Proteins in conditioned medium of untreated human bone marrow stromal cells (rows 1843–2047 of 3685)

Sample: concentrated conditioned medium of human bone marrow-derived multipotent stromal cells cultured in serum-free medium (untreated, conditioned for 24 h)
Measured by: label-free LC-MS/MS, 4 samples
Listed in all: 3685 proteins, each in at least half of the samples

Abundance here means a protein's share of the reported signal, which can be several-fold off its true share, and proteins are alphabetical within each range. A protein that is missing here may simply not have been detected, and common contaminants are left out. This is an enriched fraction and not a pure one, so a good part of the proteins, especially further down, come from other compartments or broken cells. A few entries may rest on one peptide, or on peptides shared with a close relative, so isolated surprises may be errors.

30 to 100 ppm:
gene_name	protein
AASDHPPT	L-aminoadipate-semialdehyde dehydrogenase-phosphopantetheinyl transferase
ACSL4	Long-chain-fatty-acid--CoA ligase 4
AGA	N(4)-(beta-N-acetylglucosaminyl)-L-asparaginase
AGFG1	Arf-GAP domain and FG repeat-containing protein 1
AGO3/AGO2/AGO1	Protein argonaute-3
AMY2A/AMY2B	Pancreatic alpha-amylase
ANTXR2	Anthrax toxin receptor 2
API5	Apoptosis inhibitor 5
ASDURF	ASNSD1 upstream open reading frame protein
ASNS	Asparagine synthetase [glutamine-hydrolyzing]
ATG3	Ubiquitin-like-conjugating enzyme ATG3
ATP6V1E2/ATP6V1E1	V-type proton ATPase subunit E 2
ATP6V1H	V-type proton ATPase subunit H
ATXN10	Ataxin-10
BIN1	Myc box-dependent-interacting protein 1
BLM	RecQ-like DNA helicase BLM
BLOC1S2	Biogenesis of lysosome-related organelles complex 1 subunit 2
C1GALT1C1	C1GALT1-specific chaperone 1
CACHD1	VWFA and cache domain-containing protein 1
CARM1	Histone-arginine methyltransferase CARM1
CCAR2	Cell cycle and apoptosis regulator protein 2
CCS	Copper chaperone for superoxide dismutase
CDC26	Anaphase-promoting complex subunit CDC26
CERCAM	Inactive glycosyltransferase 25 family member 3
CHMP1A	Charged multivesicular body protein 1a
CHMP4A	Charged multivesicular body protein 4a
CHORDC1	Cysteine and histidine-rich domain-containing protein 1
CHPF	Chondroitin sulfate synthase 2
COL7A1	Collagen alpha-1(VII) chain
COPS3	COP9 signalosome complex subunit 3
COPZ2	Coatomer subunit zeta-2
COX5A	Cytochrome c oxidase subunit 5A, mitochondrial
CPSF6	Cleavage and polyadenylation specificity factor subunit 6
CRYZL1	Quinone oxidoreductase-like protein 1
CSTF1	Cleavage stimulation factor subunit 1
CTNNA2	Catenin alpha-2
CTSF	Cathepsin F
DCPS	m7GpppX diphosphatase
DCTN4	Dynactin subunit 4
DHX16/DHX8/DHX15	Pre-mRNA-splicing factor ATP-dependent RNA helicase DHX16
DLG1	Disks large homolog 1
DNAJB9	DnaJ homolog subfamily B member 9
DNM1L	Dynamin-1-like protein
DST	Dystonin
DUSP3	Dual specificity protein phosphatase 3
ECI1	Enoyl-CoA delta isomerase 1, mitochondrial
EEF1E1	Eukaryotic translation elongation factor 1 epsilon-1
EFNA5	Ephrin-A5
EFNB1	Ephrin-B1
EIF2B1	Translation initiation factor eIF2B subunit alpha
ENDOD1	Endonuclease domain-containing 1 protein
EPHX1	Epoxide hydrolase 1
ERGIC1	Endoplasmic reticulum-Golgi intermediate compartment protein 1
ERLEC1	Endoplasmic reticulum lectin 1
ERLIN2	Erlin-2
EXOSC2	Exosome complex component RRP4
F9	Coagulation factor IX
FAF1	FAS-associated factor 1
FAF2	FAS-associated factor 2
FAM184A	Protein FAM184A
FAM20A	Pseudokinase FAM20A
FAM50A	Protein FAM50A
FARP1	FERM, ARHGEF and pleckstrin domain-containing protein 1
FARSA	Phenylalanine--tRNA ligase alpha subunit
FARSB	Phenylalanine--tRNA ligase beta subunit
FBLIM1	Filamin-binding LIM protein 1
FGF7	Fibroblast growth factor 7
FGFR1	Fibroblast growth factor receptor 1
FLII	Protein flightless-1 homolog
FUT11	GDP-fucose protein O-fucosyltransferase 4
GABARAPL2	Gamma-aminobutyric acid receptor-associated protein-like 2
GAMT	Guanidinoacetate N-methyltransferase
GATD3	Glutamine amidotransferase-like class 1 domain-containing protein 3, mitochondrial
GCNT1	Beta-1,3-galactosyl-O-glycosyl-glycoprotein beta-1,6-N-acetylglucosaminyltransferase
GLIPR1	Glioma pathogenesis-related protein 1
GLIPR2	Golgi-associated plant pathogenesis-related protein 1
GMPR2	GMP reductase 2
GOLM2	Protein GOLM2
GPX3	Glutathione peroxidase 3
GRSF1	G-rich sequence factor 1
GSTK1	Glutathione S-transferase kappa 1
GSTM5/GSTM1	Glutathione S-transferase Mu 5
HAS3/HAS2	Hyaluronan synthase 3
HECTD1	E3 ubiquitin-protein ligase HECTD1
HMGN1	Non-histone chromosomal protein HMG-14
HNRNPR	Heterogeneous nuclear ribonucleoprotein R
HOOK3	Protein Hook homolog 3
HSPB8	Heat shock protein beta-8
HYI	Putative hydroxypyruvate isomerase
IDI1	Isopentenyl-diphosphate Delta-isomerase 1
ILK	Scaffold protein ILK
ISOC2	Isochorismatase domain-containing protein 2
ITGB2/ITGB7	Integrin beta-2
JMJD8	JmjC domain-containing protein 8
KDELR3	ER lumen protein-retaining receptor 3
KIRREL1	Kin of IRRE-like protein 1
KITLG	Kit ligand
KRT18	Keratin, type I cytoskeletal 18
KRT8	Keratin, type II cytoskeletal 8
LACTB2	Endoribonuclease LACTB2
LAMA1	Laminin subunit alpha-1
LARS1	Leucine--tRNA ligase, cytoplasmic
LHPP	Phospholysine phosphohistidine inorganic pyrophosphate phosphatase
LNPEP	Leucyl-cystinyl aminopeptidase
LNPK	Endoplasmic reticulum junction formation protein lunapark
LPXN	Leupaxin
LUZP1	Leucine zipper protein 1
LYPLA1	Acyl-protein thioesterase 1
MAP2K1/MAP2K2	Dual specificity mitogen-activated protein kinase kinase 1
MATN3	Matrilin-3
MBTPS1	Membrane-bound transcription factor site-1 protease
MEA1	Male-enhanced antigen 1
MMP3	Stromelysin-1
MMUT	Methylmalonyl-CoA mutase, mitochondrial
MOB4	MOB-like protein phocein
MPI	Mannose-6-phosphate isomerase
NAA16/NAA15	N-alpha-acetyltransferase 16, NatA auxiliary subunit
NAA50	N-alpha-acetyltransferase 50
NANS	N-acetylneuraminate-9-phosphate synthase
NCS1	Neuronal calcium sensor 1
NDUFS4	NADH dehydrogenase [ubiquinone] iron-sulfur protein 4, mitochondrial
NEK7	Serine/threonine-protein kinase Nek7
NMT1	Glycylpeptide N-tetradecanoyltransferase 1
NOTCH2	Neurogenic locus notch homolog protein 2
NPEPL1	Probable aminopeptidase NPEPL1
NPLOC4	Nuclear protein localization protein 4 homolog
NT5DC1	5'-nucleotidase domain-containing protein 1
NTNG1	Netrin-G1
NUDCD1	NudC domain-containing protein 1
NUDCD3	NudC domain-containing protein 3
NUDT1	Oxidized purine nucleoside triphosphate hydrolase
NUDT3	Diphosphoinositol polyphosphate phosphohydrolase 1
NUDT9	ADP-ribose pyrophosphatase, mitochondrial
NXN	Nucleoredoxin
OGA	Protein O-GlcNAcase
OPTN	Optineurin
PDCD1LG2	Programmed cell death 1 ligand 2
PDHA1	Pyruvate dehydrogenase E1 component subunit alpha, somatic form, mitochondrial
PLCB3	1-phosphatidylinositol 4,5-bisphosphate phosphodiesterase beta-3
POLR2H	DNA-directed RNA polymerases I, II, and III subunit RPABC3
PPCS	Phosphopantothenate--cysteine ligase
PPFIBP2/PPFIBP1	Liprin-beta-2
PPM1F	Protein phosphatase 1F
PSPC1	Paraspeckle component 1
PXN	Paxillin
RAB18	Ras-related protein Rab-18
RAP1GDS1	Rap1 GTPase-GDP dissociation stimulator 1
RBMS1/RBMS3	RNA-binding motif, single-stranded-interacting protein 1
RIC8A/RIC8B	Chaperone Ric-8A
RIDA	2-iminobutanoate/2-iminopropanoate deaminase
RNF181	E3 ubiquitin-protein ligase RNF181
ROBO1	Roundabout homolog 1
RPS4Y1	Small ribosomal subunit protein eS4, Y isoform 1
RRAS2	Ras-related protein R-Ras2
RTN3	Reticulon-3
SART3	Spliceosome associated factor 3, U4/U6 recycling protein
SCYL1	N-terminal kinase-like protein
SDSL	Serine dehydratase-like
SEPTIN8	Septin-8
SERPINA3	Alpha-1-antichymotrypsin
SF3B4	Splicing factor 3B subunit 4
SKIC2	Superkiller complex protein 2
SLC39A10	Zinc transporter ZIP10
SLC44A1	Choline transporter-like protein 1
SLC7A1	High affinity cationic amino acid transporter 1
SMAP1	Stromal membrane-associated protein 1
SMAP2	Stromal membrane-associated protein 2
SMYD5	Protein-lysine N-trimethyltransferase SMYD5
SNAP23	Synaptosomal-associated protein 23
SNAP29	Synaptosomal-associated protein 29
SNED1	Sushi, nidogen and EGF-like domain-containing protein 1
SNRNP200	U5 small nuclear ribonucleoprotein 200 kDa helicase
SSR4	Translocon-associated protein subunit delta
ST3GAL1	CMP-N-acetylneuraminate-beta-galactosamide-alpha-2,3-sialyltransferase 1
STRBP	Spermatid perinuclear RNA-binding protein
STRN3	Striatin-3
STX7	Syntaxin-7
SUCLG2	Succinate--CoA ligase [GDP-forming] subunit beta, mitochondrial
SYAP1	Synapse-associated protein 1
TAF15	TATA-binding protein-associated factor 2N
TCERG1	Transcription elongation regulator 1
TCIRG1	V-type proton ATPase 116 kDa subunit a 3
TCN2	Transcobalamin-2
TIMM13	Mitochondrial import inner membrane translocase subunit Tim13
TLL2	Tolloid-like protein 2
TM9SF2	Transmembrane 9 superfamily member 2
TOR1A	Torsin-1A
TPR	Nucleoprotein TPR
TRA2A	Transformer-2 protein homolog alpha
TRAPPC2B/TRAPPC2	Trafficking protein particle complex subunit 2B
TRHDE	Thyrotropin-releasing hormone-degrading ectoenzyme
TRIOBP	TRIO and F-actin-binding protein
TTC1	Tetratricopeptide repeat protein 1
TTYH3	Protein tweety homolog 3
UBE2E2/UBE2E3/UBE2E1	Ubiquitin-conjugating enzyme E2 E2
UBE2M	NEDD8-conjugating enzyme Ubc12
UBQLN2	Ubiquilin-2
VAMP3	Vesicle-associated membrane protein 3
WDR13	WD repeat-containing protein 13
WDR44	WD repeat-containing protein 44
WDR45B	WD repeat domain phosphoinositide-interacting protein 3
WDR48	WD repeat-containing protein 48
WNT5A/WNT5B	Protein Wnt-5a
ZNRD2	Protein ZNRD2
ZRANB2	Zinc finger Ran-binding domain-containing protein 2